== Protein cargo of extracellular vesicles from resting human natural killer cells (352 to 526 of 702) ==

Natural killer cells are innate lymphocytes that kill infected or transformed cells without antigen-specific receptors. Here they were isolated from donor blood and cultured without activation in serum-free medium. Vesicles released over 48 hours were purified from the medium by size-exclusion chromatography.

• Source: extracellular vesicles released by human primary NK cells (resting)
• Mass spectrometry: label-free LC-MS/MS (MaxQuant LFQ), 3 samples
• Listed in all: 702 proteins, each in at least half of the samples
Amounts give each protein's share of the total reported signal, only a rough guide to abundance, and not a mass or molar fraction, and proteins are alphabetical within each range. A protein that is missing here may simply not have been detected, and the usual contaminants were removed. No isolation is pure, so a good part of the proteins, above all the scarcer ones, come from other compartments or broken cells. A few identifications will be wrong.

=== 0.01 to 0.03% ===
Gene,Protein id,Name
ACSL4,O60488,Long-chain-fatty-acid--CoA ligase 4
AHCY,P23526,Adenosylhomocysteinase
AKR1B1,P15121,Aldo-keto reductase family 1 member B1
AP2A1,O95782,AP-2 complex subunit alpha-1
AP2B1,P63010,AP-2 complex subunit beta
APMAP,Q9HDC9,Adipocyte plasma membrane-associated protein
APOBEC3G,Q9HC16,DNA dC->dU-editing enzyme APOBEC-3G
APOE,P02649,Apolipoprotein E
APRT,P07741,Adenine phosphoribosyltransferase
ARHGEF1,Q92888,Rho guanine nucleotide exchange factor 1
ARPC5L,Q9BPX5,Actin-related protein 2/3 complex subunit 5-like protein
BTN3A3,O00478,Butyrophilin subfamily 3 member A3
CAB39,Q9Y376,Calcium-binding protein 39
CAND1,Q86VP6,Cullin-associated NEDD8-dissociated protein 1
CAPN1,P07384,Calpain-1 catalytic subunit
CAPN2,P17655,Calpain-2 catalytic subunit
CAPNS1,P04632,Calpain small subunit 1
CAPZA2,P47755,F-actin-capping protein subunit alpha-2
CAT,P04040,Catalase
CBR1,P16152,Carbonyl reductase [NADPH] 1
CD226,Q15762,CD226 antigen
CD74,P04233,HLA class II histocompatibility antigen gamma chain
CEMIP2,Q9UHN6,Cell surface hyaluronidase CEMIP2
CHMP4B,Q9H444,Charged multivesicular body protein 4b
CLDND1,Q9NY35,Claudin domain-containing protein 1
CLTA,P09496,Clathrin light chain A
CNDP2,Q96KP4,Cytosolic non-specific dipeptidase
COPA,P53621,Coatomer subunit alpha
COPB2,P35606,Coatomer subunit beta'
CORO7,P57737,Coronin-7
CPNE1,Q99829,Copine-1
CSK,P41240,Tyrosine-protein kinase CSK
CYBB,P04839,NADPH oxidase 2
DARS1,P14868,"Aspartate--tRNA ligase, cytoplasmic"
DDX39B,Q13838,Spliceosome RNA helicase DDX39B
DEF6,Q9H4E7,Differentially expressed in FDCP 6 homolog
DHX15,O43143,ATP-dependent RNA helicase DHX15
DNM2,P50570,Dynamin-2
DOK2,O60496,Docking protein 2
DPYSL2,Q16555,Dihydropyrimidinase-related protein 2
EEF1D,P29692,Elongation factor 1-delta
EFHD2,Q96C19,EF-hand domain-containing protein D2
EIF2S3/EIF2S3B,P41091,Eukaryotic translation initiation factor 2 subunit 3
EIF3A,Q14152,Eukaryotic translation initiation factor 3 subunit A
EIF3B,P55884,Eukaryotic translation initiation factor 3 subunit B
EIF3C/EIF3CL,Q99613,Eukaryotic translation initiation factor 3 subunit C
EIF3F,O00303,Eukaryotic translation initiation factor 3 subunit F
EMB,Q6PCB8,Embigin
EPRS1,P07814,Bifunctional glutamate/proline--tRNA ligase
ESYT1,Q9BSJ8,Extended synaptotagmin-1
EVI2A,P22794,Protein EVI2A
F11R,Q9Y624,Junctional adhesion molecule A
FTL,P02792,Ferritin light chain
GANAB,Q14697,Neutral alpha-glucosidase AB
GBP5,Q96PP8,Guanylate-binding protein 5
GIMAP5,Q96F15,GTPase IMAP family member 5
GPR171,O14626,G-protein coupled receptor 171
H2AZ2/H2AZ1,Q71UI9,Histone H2A.V
HLA-DPA1,P20036,"HLA class II histocompatibility antigen, DP alpha 1 chain"
HLA-DPB1,P04440,"HLA class II histocompatibility antigen, DP beta 1 chain"
HNRNPA3,P51991,Heterogeneous nuclear ribonucleoprotein A3
HNRNPC,P07910,Heterogeneous nuclear ribonucleoproteins C1/C2
HSP90B1,P14625,Endoplasmin
HSPA4,P34932,Heat shock 70 kDa protein 4
IL16,Q14005,Pro-interleukin-16
IL2RG,P31785,Cytokine receptor common subunit gamma
ILF2,Q12905,Interleukin enhancer-binding factor 2
ITGA6,P23229,Integrin alpha-6
ITGB3,P05106,Integrin beta-3
ITGB7,P26010,Integrin beta-7
KIR2DS2,P43631,Killer cell immunoglobulin-like receptor 2DS2
KLRC1,P26715,NKG2-A/NKG2-B type II integral membrane protein
LAMP1,P11279,Lysosome-associated membrane glycoprotein 1
LAT2,Q9GZY6,Linker for activation of T-cells family member 2
LMNB1,P20700,Lamin-B1
M6PR,P20645,Cation-dependent mannose-6-phosphate receptor
MAP4K4,G5E948,non-specific serine/threonine protein kinase
MAPK1,P28482,Mitogen-activated protein kinase 1
MARCKS,P29966,Myristoylated alanine-rich C-kinase substrate
MARCKSL1,P49006,MARCKS-related protein
MDH1,P40925,"Malate dehydrogenase, cytoplasmic"
MOB1B/MOB1A,Q7L9L4,MOB kinase activator 1B
MOB3A,Q96BX8,MOB kinase activator 3A
MYADM,Q96S97,Myeloid-associated differentiation marker
NAGK,Q9UJ70,N-acetyl-D-glucosamine kinase
NAP1L1,P55209,Nucleosome assembly protein 1-like 1
NAPA,P54920,Alpha-soluble NSF attachment protein
NCL,P19338,Nucleolin
NME2,P22392,Nucleoside diphosphate kinase B
OSTF1,Q92882,Osteoclast-stimulating factor 1
P4HB,P07237,Protein disulfide-isomerase
PA2G4,Q9UQ80,Proliferation-associated protein 2G4
PABPC1,P11940,Polyadenylate-binding protein 1
PAICS,P22234,Bifunctional phosphoribosylaminoimidazole carboxylase/phosphoribosylaminoimidazole succinocarboxamide synthetase
PARK7,Q99497,Parkinson disease protein 7
PCBP2,Q15366,Poly(rC)-binding protein 2
PEF1,Q9UBV8,Peflin
PFKP,Q01813,"ATP-dependent 6-phosphofructokinase, platelet type"
PGD,P52209,"6-phosphogluconate dehydrogenase, decarboxylating"
PGM1,P36871,Phosphoglucomutase-1
PLSCR3,Q9NRY6,Phospholipid scramblase 3
PNP,P00491,Purine nucleoside phosphorylase
PPP1CB,P62140,Serine/threonine-protein phosphatase PP1-beta catalytic subunit
PPP2CA/PPP2CB,P67775,Serine/threonine-protein phosphatase 2A catalytic subunit alpha isoform
PRDX2,P32119,Peroxiredoxin-2
PRDX6,P30041,Peroxiredoxin-6
PRKCB,P05771,Protein kinase C beta type
PRMT1,Q99873,Protein arginine N-methyltransferase 1
PSMA4,P25789,Proteasome subunit alpha type-4
PSMB1,P20618,Proteasome subunit beta type-1
PSMB2,P49721,Proteasome subunit beta type-2
PSMB4,P28070,Proteasome subunit beta type-4
PSMB8,P28062,Proteasome subunit beta type-8
PTBP1,P26599,Polypyrimidine tract-binding protein 1
PYGB,P11216,"Glycogen phosphorylase, brain form"
RAB27A,P51159,Ras-related protein Rab-27A
RBBP4,Q09028,Histone-binding protein RBBP4
RNH1,P13489,Ribonuclease inhibitor
RP2,O75695,Protein XRP2
RPA1,P27694,Replication protein A 70 kDa DNA-binding subunit
RPL11,P62913,Large ribosomal subunit protein uL5
RPL17,P18621,Large ribosomal subunit protein uL22
RPL23,P62829,Large ribosomal subunit protein uL14
RPL24,P83731,Large ribosomal subunit protein eL24
RPL26/RPL26L1,P61254,Large ribosomal subunit protein uL24
RPL31,P62899,Large ribosomal subunit protein eL31
RPL32,P62910,Large ribosomal subunit protein eL32
RPS10,P46783,Small ribosomal subunit protein eS10
RPS12,P25398,Small ribosomal subunit protein eS12
RPS14,P62263,Small ribosomal subunit protein uS11
RPS15A,P62244,Small ribosomal subunit protein uS8
RPS17,P08708,Small ribosomal subunit protein eS17
RPS24,P62847,Small ribosomal subunit protein eS24
RPS25,P62851,Small ribosomal subunit protein eS25
RPS28,P62857,Small ribosomal subunit protein eS28
RPS7,P62081,Small ribosomal subunit protein eS7
RRAS,P10301,Ras-related protein R-Ras
S100A10,P60903,Protein S100-A10
SARS1,P49591,"Serine--tRNA ligase, cytoplasmic"
SCAMP2,O15127,Secretory carrier-associated membrane protein 2
SEPTIN2,Q15019,Septin-2
SEPTIN9,Q9UHD8,Septin-9
SET/SETSIP,Q01105,Protein SET
SLC16A1,P53985,Monocarboxylate transporter 1
SLC38A2,Q96QD8,Sodium-coupled neutral amino acid symporter 2
SNAP23,O00161,Synaptosomal-associated protein 23
SND1,Q7KZF4,Staphylococcal nuclease domain-containing protein 1
STAT1,P42224,Signal transducer and activator of transcription 1-alpha/beta
STIP1,P31948,Stress-induced-phosphoprotein 1
STX11,O75558,Syntaxin-11
TALDO1,P37837,Transaldolase
TBC1D10C,Q8IV04,Carabin
TES,Q9UGI8,Testin
TFRC,P02786,Transferrin receptor protein 1
TMBIM1,Q969X1,Protein lifeguard 3
TNIK,Q9UKE5,TRAF2 and NCK-interacting protein kinase
TRPV2,Q9Y5S1,Transient receptor potential cation channel subfamily V member 2
TXN,P10599,Thioredoxin
UBE2N/UBE2NL,P61088,Ubiquitin-conjugating enzyme E2 N
UGP2,Q16851,UTP--glucose-1-phosphate uridylyltransferase
VAMP2,P63027,Vesicle-associated membrane protein 2
VPS35,Q96QK1,Vacuolar protein sorting-associated protein 35
VPS37B,Q9H9H4,Vacuolar protein sorting-associated protein 37B
XPO1,O14980,Exportin-1
YWHAH,Q04917,14-3-3 protein eta

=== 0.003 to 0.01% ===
Gene,Protein id,Name
ADGRG1,Q9Y653,Adhesion G-protein coupled receptor G1
CD7,P09564,T-cell antigen CD7
CSTB,P04080,Cystatin-B
EIF4A3,P38919,Eukaryotic initiation factor 4A-III
ERBIN,Q96RT1,Erbin
KLRB1,Q12918,Killer cell lectin-like receptor subfamily B member 1
PRDX5,P30044,"Peroxiredoxin-5, mitochondrial"
PRKAR2A,P13861,cAMP-dependent protein kinase type II-alpha regulatory subunit
SH2D1B,O14796,SH2 domain-containing protein 1B
TBC1D10A,Q9BXI6,TBC1 domain family member 10A